Title: TGGT1_223410 (Putative eukaryotic initiation factor-4E) in Toxoplasma gondii

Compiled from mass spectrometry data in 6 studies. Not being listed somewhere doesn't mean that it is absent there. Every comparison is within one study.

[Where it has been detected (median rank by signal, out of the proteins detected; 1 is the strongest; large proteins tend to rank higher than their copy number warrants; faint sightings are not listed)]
  tachyzoites; no. 740 of 4400 (3 studies, 530 to 1300)
  cultured cells; no. 620 of 2600 (1 study)

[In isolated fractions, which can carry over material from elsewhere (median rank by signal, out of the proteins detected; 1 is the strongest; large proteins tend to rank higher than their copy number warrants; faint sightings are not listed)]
  tachyzoites, cytoskeleton; no. 270 of 980 (1 study)

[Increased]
  cultured human cells; Toxoplasma gondii infection vs uninfected: quantified only in infected (n=6)